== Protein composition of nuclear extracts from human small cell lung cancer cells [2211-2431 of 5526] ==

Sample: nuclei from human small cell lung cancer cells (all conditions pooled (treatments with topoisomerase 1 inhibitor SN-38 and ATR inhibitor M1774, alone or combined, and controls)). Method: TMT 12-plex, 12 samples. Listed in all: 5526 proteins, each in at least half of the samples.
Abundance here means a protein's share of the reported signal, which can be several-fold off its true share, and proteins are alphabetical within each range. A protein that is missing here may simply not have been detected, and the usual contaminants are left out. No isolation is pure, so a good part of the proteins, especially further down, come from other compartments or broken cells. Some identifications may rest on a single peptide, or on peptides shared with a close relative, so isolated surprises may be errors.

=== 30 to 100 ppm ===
  Acylphosphatase-1 (ACYP1)
  Proteasomal ubiquitin receptor ADRM1 (ADRM1) [annotated in: cytoplasm and nucleus]
  Alanine--glyoxylate aminotransferase (AGXT) [annotated in: peroxisome]
  A-kinase anchor protein 17A (AKAP17A) [annotated in: nucleus]
  Mitochondrial 10-formyltetrahydrofolate dehydrogenase (ALDH1L2) [annotated in: mitochondrion]
  Anaphase-promoting complex subunit 1 (ANAPC1)
  Anillin (ANLN) [annotated in: nucleus and cytoplasm]
  MICOS complex subunit MIC26 (APOO) [annotated in: mitochondrion and secreted]
  ADP-ribosylation factor-like protein 3 (ARL3) [annotated in: Golgi and cytoplasm]
  ATPase family AAA domain-containing protein 5 (ATAD5) [annotated in: nucleus]
  Cyclic AMP-dependent transcription factor ATF-2 (ATF2) [annotated in: nucleus and cytoplasm]
  Ubiquitin-like-conjugating enzyme ATG3 (ATG3) [annotated in: cytoplasm]
  Calcium-transporting ATPase type 2C member 1 (ATP2C1) [annotated in: Golgi]
  ATP synthase F(0) complex subunit k, mitochondrial (ATP5MK) [annotated in: mitochondrion]
  V-type proton ATPase subunit G 1 (ATP6V1G1) [annotated in: apical cell membrane]
  BAG family molecular chaperone regulator 3 (BAG3) [annotated in: nucleus and cytoplasm]
  Basal cell adhesion molecule (BCAM) [annotated in: cell membrane]
  BRCA2 and CDKN1A-interacting protein (BCCIP) [annotated in: nucleus and cytoplasm]
  Bcl-2-like protein 1 (BCL2L1) [annotated in: mitochondrion and cytoplasmic vesicle]
  B-cell CLL/lymphoma 7 protein family member A (BCL7A)
  Breast cancer metastasis-suppressor 1 (BRMS1) [annotated in: nucleus and cytoplasm]
  BRO1 domain-containing protein BROX (BROX) [annotated in: nucleus]
  Peregrin (BRPF1) [annotated in: nucleus and chromosome]
  Leydig cell tumor 10 kDa protein homolog (C19orf53)
  UPF0488 protein C8orf33 (C8orf33)
  Calmodulin-regulated spectrin-associated protein 3 (CAMSAP3) [annotated in: cytoplasm and cytoskeleton]
  Centriolar coiled-coil protein of 110 kDa (CCP110) [annotated in: cytoplasm and cytoskeleton]
  Pre-mRNA-processing factor 17 (CDC40) [annotated in: nucleus]
  Cyclin-dependent kinase 5 (CDK5) [annotated in: cytoplasm and nucleus]
  Centromere protein H (CENPH) [annotated in: nucleus and chromosome]
  Chromogranin-A (CHGA) [annotated in: secreted and cytoplasmic vesicle]
  H(+)/Cl(-) exchange transporter 7 (CLCN7) [annotated in: lysosome]
  CCR4-NOT transcription complex subunit 3 (CNOT3) [annotated in: cytoplasm and nucleus]
  Catechol O-methyltransferase (COMT) [annotated in: cytoplasm and cell membrane]
  2-methoxy-6-polyprenyl-1,4-benzoquinol methylase, mitochondrial (COQ5) [annotated in: mitochondrion]
  Coactosin-like protein (COTL1) [annotated in: cytoplasm and cytoskeleton]
  Heme A synthase COX15 (COX15) [annotated in: mitochondrion]
  Cytochrome c oxidase subunit 7A2, mitochondrial (COX7A2) [annotated in: mitochondrion]
  Cytochrome c oxidase subunit 7C, mitochondrial (COX7C) [annotated in: mitochondrion]
  Pre-mRNA-splicing factor CWC22 homolog (CWC22) [annotated in: nucleus]
  Probable ATP-dependent RNA helicase DDX52 (DDX52) [annotated in: nucleus and nucleolus]
  Dimethyladenosine transferase (DIMT1) [annotated in: nucleus and nucleoplasm]
  Divergent protein kinase domain 2A (DIPK2A) [annotated in: cytoplasmic vesicle and copi-coated vesicle]
  Zinc finger protein neuro-d4 (DPF1) [annotated in: cytoplasm and nucleus]
  D-aminoacyl-tRNA deacylase 1 (DTD1) [annotated in: nucleus and cytoplasm]
  Dystrobrevin alpha (DTNA) [annotated in: cytoplasm and synapse]
  Protein ECT2 (ECT2) [annotated in: nucleus and cytoplasm]
  Early endosome antigen 1 (EEA1) [annotated in: cytoplasm and early endosome membrane]
  Elongin-B (ELOB) [annotated in: nucleus]
  Elongin-C (ELOC) [annotated in: nucleus]
  Elongator complex protein 1 (ELP1) [annotated in: cytoplasm and nucleus]
  BRCA2-interacting transcriptional repressor EMSY (EMSY) [annotated in: nucleus]
  Transcription and mRNA export factor ENY2 (ENY2) [annotated in: nucleus and nucleoplasm]
  Band 4.1-like protein 2 (EPB41L2) [annotated in: cytoplasm and cytoskeleton]
  Exosome complex component RRP43 (EXOSC8) [annotated in: cytoplasm and nucleus]
  Fatty-acid amide hydrolase 1 (FAAH) [annotated in: endomembrane system and cytoplasm]
  Protein FAM50A (FAM50A) [annotated in: nucleus]
  FERM, ARHGEF and pleckstrin domain-containing protein 1 (FARP1) [annotated in: cell membrane and synapse]
  Forkhead box protein P1 (FOXP1) [annotated in: nucleus]
  FSD1-like protein (FSD1L)
  GA-binding protein alpha chain (GABPA) [annotated in: nucleus]
  ATPase GET3 (GET3) [annotated in: cytoplasm and endoplasmic reticulum]
  Glycerol kinase (GK) [annotated in: mitochondrion and nucleus]
  Glycine dehydrogenase (decarboxylating), mitochondrial (GLDC) [annotated in: mitochondrion]
  mRNA export factor GLE1 (GLE1) [annotated in: nucleus and cytoplasm]
  Glia maturation factor beta (GMFB)
  Golgi reassembly-stacking protein 2 (GORASP2) [annotated in: Golgi and endoplasmic reticulum]
  Growth factor receptor-bound protein 7 (GRB7) [annotated in: cytoplasm and cell junction]
  Glycogen synthase kinase-3 alpha (GSK3A)
  Glutathione S-transferase kappa 1 (GSTK1) [annotated in: peroxisome]
  General transcription factor 3C polypeptide 6 (GTF3C6) [annotated in: nucleus]
  Putative GTP-binding protein 6 (GTPBP6)
  Histone H2B type 3-B (H2BC26) [annotated in: nucleus and chromosome]
  Hydroxyacylglutathione hydrolase, mitochondrial (HAGH) [annotated in: mitochondrion and cytoplasm]
  HAUS augmin-like complex subunit 6 (HAUS6) [annotated in: cytoplasm and cytoskeleton]
  HAUS augmin-like complex subunit 7 (HAUS7) [annotated in: cytoplasm and cytoskeleton]
  Protein HID1 (HID1) [annotated in: cytoplasm and Golgi]
  Adenosine 5'-monophosphoramidase HINT1 (HINT1) [annotated in: cytoplasm and nucleus]
  Hydroxysteroid dehydrogenase-like protein 2 (HSDL2) [annotated in: peroxisome and mitochondrion]
  Huntingtin (HTT) [annotated in: cytoplasm and nucleus]
  Islet cell autoantigen 1 (ICA1) [annotated in: cytoplasm and cytosol]
  Isocitrate dehydrogenase [NAD] subunit beta, mitochondrial (IDH3B) [annotated in: mitochondrion]
  Insulin-like growth factor-binding protein 2 (IGFBP2) [annotated in: secreted]
  U3 small nucleolar ribonucleoprotein protein IMP4 (IMP4) [annotated in: nucleus and nucleolus]
  Inhibitor of growth protein 4 (ING4) [annotated in: nucleus]
  Integrator complex subunit 6 (INTS6) [annotated in: nucleus and chromosome]
  Integrator complex subunit 8 (INTS8) [annotated in: nucleus and chromosome]
  Importin-9 (IPO9) [annotated in: cytoplasm and nucleus]
  3-ketodihydrosphingosine reductase (KDSR) [annotated in: endoplasmic reticulum]
  Kelch-like ECH-associated protein 1 (KEAP1) [annotated in: cytoplasm and nucleus]
  Glutathione S-transferase LANCL1 (LANCL1) [annotated in: cytoplasm and cell membrane]
  La-related protein 4B (LARP4B) [annotated in: cytoplasm and cytosol]
  Leucine carboxyl methyltransferase 1 (LCMT1)
  LIM and senescent cell antigen-like-containing domain protein 1 (LIMS1) [annotated in: cell junction and focal adhesion]
  Protein lin-7 homolog C (LIN7C) [annotated in: cell membrane and basolateral cell membrane]
  U6 snRNA-associated Sm-like protein LSm5 (LSM5) [annotated in: nucleus]
  Cation-dependent mannose-6-phosphate receptor (M6PR) [annotated in: lysosome]
  ADP-ribose glycohydrolase MACROD1 (MACROD1) [annotated in: nucleus]
  MAP/microtubule affinity-regulating kinase 3 (MARK3) [annotated in: cell membrane and cell projection]
  S-adenosylmethionine synthase isoform type-2 (MAT2A)
  Calcium uniporter protein, mitochondrial (MCU) [annotated in: mitochondrion]
  Chromatin modification-related protein MEAF6 (MEAF6) [annotated in: nucleus and nucleolus]
  Mediator of RNA polymerase II transcription subunit 10 (MED10) [annotated in: nucleus]
  Mediator of RNA polymerase II transcription subunit 23 (MED23) [annotated in: nucleus]
  N(6)-adenosine-methyltransferase non-catalytic subunit METTL14 (METTL14) [annotated in: nucleus]
  Macrophage migration inhibitory factor (MIF) [annotated in: secreted and cytoplasm]
  MORC family CW-type zinc finger protein 3 (MORC3) [annotated in: nucleus and nucleoplasm]
  Helicase MOV-10 (MOV10) [annotated in: cytoplasm and p-body]
  MORF4 family-associated protein 1 (MRFAP1) [annotated in: nucleus and cytoplasm]
  Large ribosomal subunit protein uL10m (MRPL10) [annotated in: mitochondrion]
  Large ribosomal subunit protein bL21m (MRPL21) [annotated in: mitochondrion]
  Large ribosomal subunit protein mL43 (MRPL43) [annotated in: mitochondrion]
  Large ribosomal subunit protein mL54 (MRPL54) [annotated in: mitochondrion]
  Small ribosomal subunit protein mS35 (MRPS35) [annotated in: mitochondrion]
  Male-specific lethal 1 homolog (MSL1) [annotated in: nucleus and nucleoplasm]
  Mitochondrial carrier homolog 1 (MTCH1) [annotated in: mitochondrion]
  Myotrophin (MTPN) [annotated in: cytoplasm and nucleus]
  E3 ubiquitin-protein ligase MYCBP2 (MYCBP2) [annotated in: nucleus and cell projection]
  Myeloid-derived growth factor (MYDGF) [annotated in: secreted and endoplasmic reticulum]
  MYG1 exonuclease (MYG1) [annotated in: nucleus and nucleoplasm]
  Condensin-2 complex subunit D3 (NCAPD3) [annotated in: nucleus]
  NADH dehydrogenase [ubiquinone] 1 alpha subcomplex subunit 2 (NDUFA2) [annotated in: mitochondrion]
  60S ribosome subunit biogenesis protein NIP7 homolog (NIP7) [annotated in: nucleus and nucleolus]
  Notchless protein homolog 1 (NLE1) [annotated in: nucleus and nucleolus]
  Nucleolar protein 9 (NOP9)
  NSFL1 cofactor p47 (NSFL1C) [annotated in: nucleus and Golgi]
  Tudor-interacting repair regulator protein (NUDT16L1) [annotated in: nucleus]
  Polyadenylate-binding protein 4 (PABPC4) [annotated in: cytoplasm]
  Protein PBDC1 (PBDC1)
  Pyruvate carboxylase, mitochondrial (PC) [annotated in: mitochondrion]
  Programmed cell death protein 6 (PDCD6) [annotated in: endoplasmic reticulum and cytoplasmic vesicle]
  PDZ and LIM domain protein 1 (PDLIM1) [annotated in: cytoplasm and cytoskeleton]
  ATP-dependent 6-phosphofructokinase, muscle type (PFKM) [annotated in: cytoplasm]
  Histone lysine demethylase PHF8 (PHF8) [annotated in: nucleus and nucleolus]
  Phosphatidylinositol 4-kinase alpha (PI4KA) [annotated in: cytoplasm and cell membrane]
  Phosphatidylinositol-binding clathrin assembly protein (PICALM) [annotated in: cell membrane and membrane]
  Pleckstrin-2 (PLEK2) [annotated in: cell projection and lamellipodium membrane]
  Plasminogen receptor (KT) (PLGRKT) [annotated in: cell membrane]
  Amidophosphoribosyltransferase (PPAT)
  Serine/threonine-protein phosphatase 4 regulatory subunit 3A (PPP4R3A) [annotated in: cytoplasm and cytoskeleton]
  PRA1 family protein 2 (PRAF2) [annotated in: endosome membrane]
  cAMP-dependent protein kinase type II-alpha regulatory subunit (PRKAR2A) [annotated in: cytoplasm and cell membrane]
  Proteasome subunit alpha type-6 (PSMA6) [annotated in: cytoplasm and nucleus]
  26S proteasome non-ATPase regulatory subunit 9 (PSMD9)
  Pseudouridylate synthase 1 homolog (PUS1) [annotated in: mitochondrion and nucleus]
  Partner of Y14 and mago (PYM1) [annotated in: cytoplasm and nucleus]
  Rab11 family-interacting protein 1 (RAB11FIP1) [annotated in: recycling endosome and cytoplasmic vesicle]
  Ras-related protein Rab-1A (RAB1A) [annotated in: Golgi and endoplasmic reticulum]
  Rab3 GTPase-activating protein non-catalytic subunit (RAB3GAP2) [annotated in: cytoplasm and endoplasmic reticulum]
  Ral GTPase-activating protein subunit alpha-2 (RALGAPA2) [annotated in: cytoplasm]
  Ran-binding protein 9 (RANBP9) [annotated in: cytoplasm and nucleus]
  RNA binding protein fox-1 homolog 2 (RBFOX2) [annotated in: nucleus and cytoplasm]
  RNA-binding protein 6 (RBM6) [annotated in: nucleus]
  RNA binding motif protein, X-linked-like-1 (RBMXL1) [annotated in: nucleus]
  REST corepressor 1 (RCOR1) [annotated in: nucleus]
  REST corepressor 3 (RCOR3) [annotated in: nucleus]
  MHC class II regulatory factor RFX1 (RFX1) [annotated in: nucleus]
  DNA-binding protein RFX5 (RFX5) [annotated in: nucleus]
  GTP-binding protein Rheb (RHEB) [annotated in: endomembrane system and lysosome]
  E3 ubiquitin-protein ligase RING2 (RNF2) [annotated in: nucleus and cytoplasm]
  mRNA-capping enzyme (RNGTT) [annotated in: nucleus]
  RNA-binding protein RO60 (RO60) [annotated in: cytoplasm]
  Large ribosomal subunit protein eL36 (RPL36) [annotated in: cytoplasm and cytosol]
  Ribosomal RNA processing protein 36 homolog (RRP36) [annotated in: nucleus and nucleolus]
  Protein S100-A6 (S100A6) [annotated in: nucleus and cytoplasm]
  Phosphatidylinositol-3-phosphatase SAC1 (SACM1L) [annotated in: endoplasmic reticulum and Golgi]
  Secretory carrier-associated membrane protein 3 (SCAMP3) [annotated in: membrane]
  Stromal cell-derived factor 2-like protein 1 (SDF2L1) [annotated in: endoplasmic reticulum]
  Sentrin-specific protease 1 (SENP1) [annotated in: nucleus and cytoplasm]
  Histone-lysine N-methyltransferase SETD1A (SETD1A) [annotated in: nucleus and chromosome]
  Actin-histidine N-methyltransferase (SETD3) [annotated in: cytoplasm and nucleus]
  Sphingosine-1-phosphate lyase 1 (SGPL1) [annotated in: endoplasmic reticulum]
  Long-chain fatty acid transport protein 3 (SLC27A3) [annotated in: mitochondrion]
  Stromal membrane-associated protein 1 (SMAP1) [annotated in: cell membrane]
  Survival motor neuron protein (SMN1) [annotated in: nucleus and gem]
  U2 small nuclear ribonucleoprotein B'' (SNRPB2) [annotated in: nucleus]
  Sorting nexin-12 (SNX12) [annotated in: membrane]
  Sorting nexin-3 (SNX3) [annotated in: early endosome and cytoplasmic vesicle]
  Spartin (SPART) [annotated in: cytoplasm and midbody]
  Spindlin-1 (SPIN1) [annotated in: nucleus and nucleolus]
  28S rRNA (uridine-N(3))-methyltransferase (SPOUT1) [annotated in: cytoplasm and cytoskeleton]
  Sequestosome-1 (SQSTM1) [annotated in: cytoplasmic vesicle and autophagosome]
  SLIT-ROBO Rho GTPase-activating protein 2 (SRGAP2) [annotated in: cell membrane and cell projection]
  Protein SSXT (SS18) [annotated in: nucleus]
  Calcium-responsive transactivator (SS18L1) [annotated in: nucleus and chromosome]
  Suppressor of tumorigenicity 14 protein (ST14) [annotated in: membrane]
  Signal transducer and activator of transcription 1-alpha/beta (STAT1) [annotated in: cytoplasm and nucleus]
  Signal transducer and activator of transcription 3 (STAT3) [annotated in: cytoplasm and nucleus]
  Syntaxin-18 (STX18) [annotated in: endoplasmic reticulum and Golgi]
  Syntaxin-1A (STX1A) [annotated in: cytoplasmic vesicle and secretory vesicle]
  Succinate--CoA ligase [ADP/GDP-forming] subunit alpha, mitochondrial (SUCLG1) [annotated in: mitochondrion]
  Sin3 histone deacetylase corepressor complex component SDS3 (SUDS3) [annotated in: nucleus]
  Synaptojanin-2 (SYNJ2) [annotated in: cytoplasm and cell membrane]
  Serine/threonine-protein kinase TAO1 (TAOK1) [annotated in: cytoplasm]
  TBC1 domain family member 4 (TBC1D4) [annotated in: cytoplasm]
  Tubulin-specific chaperone E (TBCE) [annotated in: cytoplasm and cytoskeleton]
  Transcription factor 4 (TCF4) [annotated in: nucleus]
  Telomere length regulation protein TEL2 homolog (TELO2) [annotated in: cytoplasm and membrane]
  Protein timeless homolog (TIMELESS) [annotated in: nucleus and chromosome]
  Putative divalent cation/proton antiporter TMEM165 (TMEM165) [annotated in: Golgi]
  Thiol S-methyltransferase TMT1A (TMT1A) [annotated in: lipid droplet and endoplasmic reticulum]
  TOX high mobility group box family member 4 (TOX4) [annotated in: nucleus and chromosome]
  Translin-associated protein X (TSNAX) [annotated in: cytoplasm and perinuclear region]
  Testis-specific Y-encoded-like protein 1 (TSPYL1) [annotated in: nucleus and nucleolus]
  Thioredoxin domain-containing protein 17 (TXNDC17) [annotated in: cytoplasm]
  Thioredoxin reductase 1, cytoplasmic (TXNRD1) [annotated in: cytoplasm and nucleus]
  UBX domain-containing protein 7 (UBXN7) [annotated in: nucleus]
  Ubiquitin carboxyl-terminal hydrolase isozyme L3 (UCHL3) [annotated in: cytoplasm]
  Ubiquitin carboxyl-terminal hydrolase 22 (USP22) [annotated in: nucleus and cytoplasm]
  Prefoldin subunit 3 (VBP1) [annotated in: cytoplasm and nucleus]
  Neurosecretory protein VGF (VGF) [annotated in: secreted and cytoplasmic vesicle]
  Vacuolar protein sorting-associated protein 16 homolog (VPS16) [annotated in: late endosome membrane and lysosome]
  Vacuolar protein-sorting-associated protein 36 (VPS36) [annotated in: cytoplasm and endosome]
  Vacuolar protein sorting-associated protein 51 homolog (VPS51) [annotated in: Golgi and recycling endosome]
  von Willebrand factor A domain-containing protein 5B2 (VWA5B2)
  WD repeat-containing protein 82 (WDR82) [annotated in: nucleus and chromosome]
  DNA repair protein complementing XP-C cells (XPC) [annotated in: nucleus and chromosome]
  Zinc finger and BTB domain-containing protein 11 (ZBTB11) [annotated in: nucleus and nucleolus]
  Zinc finger CCCH-type antiviral protein 1-like (ZC3HAV1L)
  Zinc finger matrin-type protein 4 (ZMAT4) [annotated in: nucleus]
  Zinc finger Ran-binding domain-containing protein 2 (ZRANB2) [annotated in: nucleus]